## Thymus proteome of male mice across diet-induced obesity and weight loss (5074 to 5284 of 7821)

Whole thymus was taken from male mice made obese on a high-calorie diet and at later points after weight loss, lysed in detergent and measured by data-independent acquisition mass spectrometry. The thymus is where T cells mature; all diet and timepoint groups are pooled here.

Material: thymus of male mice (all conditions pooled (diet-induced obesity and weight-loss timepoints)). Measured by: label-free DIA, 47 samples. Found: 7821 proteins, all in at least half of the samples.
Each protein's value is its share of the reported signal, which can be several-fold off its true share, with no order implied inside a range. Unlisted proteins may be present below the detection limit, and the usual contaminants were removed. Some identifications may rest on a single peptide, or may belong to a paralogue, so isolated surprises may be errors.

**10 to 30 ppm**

| gene | name |
| --- | --- |
| Abcg2 | Broad substrate specificity ATP-binding cassette transporter ABCG2 |
| Abhd6 | Monoacylglycerol lipase ABHD6 |
| Ache | Acetylcholinesterase |
| Actr5 | Actin-related protein 5 |
| Actr6 | Actin-related protein 6 |
| Adat3 | Probable inactive tRNA-specific adenosine deaminase-like protein 3 |
| Adck1 | AarF domain-containing protein kinase 1 |
| Agap2 | Arf-GAP with GTPase, ANK repeat and PH domain-containing protein 2 |
| Agxt2 | Alanine--glyoxylate aminotransferase 2, mitochondrial |
| Akt1s1 | Proline-rich AKT1 substrate 1 |
| Ankrd10 | Ankyrin repeat domain-containing protein 10 |
| Ap1m2 | AP-1 complex subunit mu-2 |
| Aplp2 | Amyloid beta precursor like protein 2 |
| Appl2 | DCC-interacting protein 13-beta |
| Arhgef10l | Rho guanine nucleotide exchange factor 10-like protein |
| Arid4a | AT-rich interactive domain-containing protein 4A |
| Arxes1/Arxes2 | Adipocyte-related X-chromosome expressed sequence 1 |
| Atp2c1 | Calcium-transporting ATPase type 2C member 1 |
| Bckdhb | 2-oxoisovalerate dehydrogenase subunit beta, mitochondrial |
| Bmp2k | BMP-2-inducible protein kinase |
| Brms1 | Breast cancer metastasis-suppressor 1 homolog |
| Bud13 | BUD13 homolog |
| C1galt1 | Glycoprotein-N-acetylgalactosamine 3-beta-galactosyltransferase 1 |
| C9 | Complement component C9 |
| Cap2 | Adenylyl cyclase-associated protein 2 |
| Ccdc86 | Coiled-coil domain-containing protein 86 |
| Ccna2 | Cyclin-A2 |
| Ccnt2 | Cyclin-T2 |
| Cd14 | Monocyte differentiation antigen CD14 |
| Cd274 | Programmed cell death 1 ligand 1 |
| Cd300ld | CMRF35-like molecule 5 |
| Cd300lg | CMRF35-like molecule 9 |
| Cd53 | Leukocyte surface antigen CD53 |
| Cd5l | CD5 antigen-like |
| Cd84 | SLAM family member 5 |
| Cdh4 | Cadherin-4 |
| Cdk12 | Cyclin-dependent kinase 12 |
| Cdk16 | Cyclin-dependent kinase 16 |
| Cenpt | Centromere protein T |
| Cert1 | Ceramide transfer protein |
| Chd2 | Chromodomain-helicase-DNA-binding protein 2 |
| Cks1b | Cyclin-dependent kinases regulatory subunit 1 |
| Clic6 | Chloride intracellular channel protein 6 |
| Cnot6 | CCR4-NOT transcription complex subunit 6 |
| Coq3 | Ubiquinone biosynthesis O-methyltransferase, mitochondrial |
| Coq8b | Atypical kinase COQ8B, mitochondrial |
| Crip3 | Cysteine-rich protein 3 |
| Crtc2 | CREB-regulated transcription coactivator 2 |
| Cxxc1 | CXXC-type zinc finger protein 1 |
| Cyp2d26 | Cytochrome P450 2D26 |
| Cyp2u1 | Cytochrome P450 2U1 |
| Daam1 | Disheveled-associated activator of morphogenesis 1 |
| Ddx10 | Probable ATP-dependent RNA helicase DDX10 |
| Ddx31 | ATP-dependent DNA helicase DDX31 |
| Dffb | DNA fragmentation factor subunit beta |
| Dnajc1 | DnaJ homolog subfamily C member 1 |
| Dnajc19 | Mitochondrial import inner membrane translocase subunit TIM14 |
| Dsn1 | Kinetochore-associated protein DSN1 homolog |
| Dym | Dymeclin |
| Eef1akmt2 | EEF1A lysine methyltransferase 2 |
| Efemp1 | EGF-containing fibulin-like extracellular matrix protein 1 |
| Eif4ebp1 | Eukaryotic translation initiation factor 4E-binding protein 1 |
| Ercc1 | DNA excision repair protein ERCC-1 |
| Ergic2 | Endoplasmic reticulum-Golgi intermediate compartment protein 2 |
| Esf1 | ESF1 homolog |
| Fam241a | Uncharacterized protein FAM241A |
| Fam76b | Protein FAM76B |
| Fbxo3 | F-box only protein 3 |
| Fbxo38 | F-box only protein 38 |
| Fgd3 | FYVE, RhoGEF and PH domain-containing protein 3 |
| Fgr | Tyrosine-protein kinase Fgr |
| Gde1 | Glycerophosphodiester phosphodiesterase 1 |
| Gdpgp1 | GDP-D-glucose phosphorylase 1 |
| Gfer | FAD-linked sulfhydryl oxidase ALR |
| Gga2 | ADP-ribosylation factor-binding protein GGA2 |
| Gga3 | ADP-ribosylation factor-binding protein GGA3 |
| Gnl3l | Guanine nucleotide-binding protein-like 3-like protein |
| Golim4 | Golgi integral membrane protein 4 |
| Gopc | Golgi-associated PDZ and coiled-coil motif-containing protein |
| Gp2 | Pancreatic secretory granule membrane major glycoprotein GP2 |
| Gpc1 | Glypican-1 |
| Gpn1 | GPN-loop GTPase 1 |
| Grcc10 | Protein C10 |
| Gucy1b1 | Guanylate cyclase soluble subunit beta-1 |
| Hemgn | Hemogen |
| Hmbox1 | Homeobox-containing protein 1 |
| Hpgds | Hematopoietic prostaglandin D synthase |
| Hsf1 | Heat shock factor protein 1 |
| Hspa13 | Heat shock 70 kDa protein 13 |
| Ighmbp2 | DNA-binding protein SMUBP-2 |
| Ints15 | Integrator complex subunit 15 |
| Ints5 | Integrator complex subunit 5 |
| Ireb2 | Iron-responsive element-binding protein 2 |
| Irf2bpl | Probable E3 ubiquitin-protein ligase IRF2BPL |
| Jund | Transcription factor JunD |
| Kcna1/Kcna3/Kcna2 | Potassium voltage-gated channel subfamily A member 1 |
| Kdelr2 | ER lumen protein-retaining receptor 2 |
| Kdm1b | Lysine-specific histone demethylase 1B |
| L2hgdh | L-2-hydroxyglutarate dehydrogenase, mitochondrial |
| Leng1 | Leukocyte receptor cluster member 1 homolog |
| Leng8 | Leukocyte receptor cluster member 8 homolog |
| Limk2 | LIM domain kinase 2 |
| Lipt1 | Lipoyl amidotransferase LIPT1, mitochondrial |
| Lmcd1 | LIM and cysteine-rich domains protein 1 |
| Loxl1 | Lysyl oxidase homolog 1 |
| Lsm11 | U7 snRNA-associated Sm-like protein LSm11 |
| Man1a2 | Mannosyl-oligosaccharide 1,2-alpha-mannosidase IB |
| Mcat | Malonyl-CoA-acyl carrier protein transacylase, mitochondrial |
| Mcl1 | Induced myeloid leukemia cell differentiation protein Mcl-1 homolog |
| Med4 | Mediator of RNA polymerase II transcription subunit 4 |
| Mettl16 | RNA N(6)-adenosine-methyltransferase METTL16 |
| Mfn1 | Mitofusin-1 |
| Mios | GATOR2 complex protein MIOS |
| Mphosph6 | M-phase phosphoprotein 6 |
| Mrpl20 | Large ribosomal subunit protein bL20m |
| Mrps10 | Small ribosomal subunit protein uS10m |
| Mrps14 | Small ribosomal subunit protein uS14m |
| Mrps35 | Small ribosomal subunit protein mS35 |
| Mtm1 | Myotubularin |
| Mtpap | Poly(A) RNA polymerase, mitochondrial |
| Myh8 | Myosin-8 |
| Myo10 | Unconventional myosin-X |
| Ncf2 | Neutrophil cytosol factor 2 |
| Ncoa3 | Nuclear receptor coactivator 3 |
| Necap1 | Adaptin ear-binding coat-associated protein 1 |
| Neu3 | Sialidase-3 |
| Nhlrc3 | NHL repeat-containing protein 3 |
| Nmes1 | Normal mucosa of esophagus-specific gene 1 protein |
| Nol3 | Nucleolar protein 3 |
| Ntpcr | Cancer-related nucleoside-triphosphatase homolog |
| Orc1 | Origin recognition complex subunit 1 |
| Os9 | Protein OS-9 |
| P01636 | Ig kappa chain V-V region MOPC 149 |
| P01675 | Ig kappa chain V-VI region XRPC 44 |
| P18525 | Ig heavy chain V region 5-84 |
| P4ha1 | Prolyl 4-hydroxylase subunit alpha-1 |
| Pald1 | Paladin |
| Parvb | Beta-parvin |
| Pcnt | Pericentrin |
| Pdcd2 | Programmed cell death protein 2 |
| Pex16 | Peroxisomal membrane protein PEX16 |
| Pfkfb2 | 6-phosphofructo-2-kinase/fructose-2,6-bisphosphatase 2 |
| Pglyrp2 | N-acetylmuramoyl-L-alanine amidase |
| Pgpep1 | Pyroglutamyl-peptidase 1 |
| Pgs1 | CDP-diacylglycerol--glycerol-3-phosphate 3-phosphatidyltransferase, mitochondrial |
| Phkb | Phosphorylase b kinase regulatory subunit beta |
| Pik3cb | Phosphatidylinositol 4,5-bisphosphate 3-kinase catalytic subunit beta isoform |
| Pip4p2 | Type 2 phosphatidylinositol 4,5-bisphosphate 4-phosphatase |
| Pla2g4a | Cytosolic phospholipase A2 |
| Plekha7 | Pleckstrin homology domain-containing family A member 7 |
| Plk1 | Serine/threonine-protein kinase PLK1 |
| Ppfibp1 | Liprin-beta-1 |
| Ppp2r2d | Serine/threonine-protein phosphatase 2A 55 kDa regulatory subunit B delta isoform |
| Ppp4r3b | Serine/threonine-protein phosphatase 4 regulatory subunit 3B |
| Praf2 | PRA1 family protein 2 |
| Prkd3 | Serine/threonine-protein kinase D3 |
| Prkg1 | cGMP-dependent protein kinase 1 |
| Prodh | Proline dehydrogenase 1, mitochondrial |
| Pxk | PX domain-containing protein kinase-like protein |
| Pxmp4 | Peroxisomal membrane protein 4 |
| Q3UPC7 | Uncharacterized protein KIAA0825 homolog |
| Q8K039 | Uncharacterized protein KIAA1143 homolog |
| Q8R3Y5 | Uncharacterized protein C19orf47 homolog |
| Q9CYI0 | Protein Njmu-R1 |
| Qpctl | Glutaminyl-peptide cyclotransferase-like protein |
| Rab19 | Ras-related protein Rab-19 |
| Rabggtb | Geranylgeranyl transferase type-2 subunit beta |
| Rbpms | RNA-binding protein with multiple splicing |
| Rnaseh1 | Ribonuclease H1 |
| Rrp7a | Ribosomal RNA-processing protein 7 homolog A |
| Rwdd4 | RWD domain-containing protein 4 |
| Ryr1 | Ryanodine receptor 1 |
| Samd1 | Sterile alpha motif domain-containing protein 1 |
| Scoc | Short coiled-coil protein |
| Selenos | Selenoprotein S |
| Setd1b | Histone-lysine N-methyltransferase SETD1B |
| Shank3 | SH3 and multiple ankyrin repeat domains protein 3 |
| Sirpa | Tyrosine-protein phosphatase non-receptor type substrate 1 |
| Slc12a2 | Solute carrier family 12 member 2 |
| Slc26a2 | Sulfate transporter |
| Slc35b1 | Solute carrier family 35 member B1 |
| Slc7a6 | Y+L amino acid transporter 2 |
| Smarcad1 | SWI/SNF-related matrix-associated actin-dependent regulator of chromatin subfamily A containing DEAD/H box 1 |
| Smtn | Smoothelin |
| Spart | Spartin |
| Spata13 | Spermatogenesis-associated protein 13 |
| Spice1 | Spindle and centriole-associated protein 1 |
| Spryd7 | SPRY domain-containing protein 7 |
| Stx17 | Syntaxin-17 |
| Taf8 | Transcription initiation factor TFIID subunit 8 |
| Tdrp | Testis development-related protein |
| Tigar | Fructose-2,6-bisphosphatase TIGAR |
| Tipin | TIMELESS-interacting protein |
| Tmem115 | Transmembrane protein 115 |
| Tmem168 | Transmembrane protein 168 |
| Tmtc3 | Protein O-mannosyl-transferase TMTC3 |
| Tnks1bp1 | 182 kDa tankyrase-1-binding protein |
| Tnnt1 | Troponin T, slow skeletal muscle |
| Tor1a | Torsin-1A |
| Tpk1 | Thiamine pyrophosphokinase 1 |
| Trabd | TraB domain-containing protein |
| Triobp | TRIO and F-actin-binding protein |
| Tube1 | Tubulin epsilon chain |
| Unc13c | Protein unc-13 homolog C |
| Usf2 | Upstream stimulatory factor 2 |
| Vwa1 | von Willebrand factor A domain-containing protein 1 |
| Xpnpep3 | Xaa-Pro aminopeptidase 3 |
| Ypel5 | Protein yippee-like 5 |
| Znf668 | Zinc finger protein 668 |
| Znf771 | Zinc finger protein 771 |
| Zyg11b | Protein zyg-11 homolog B |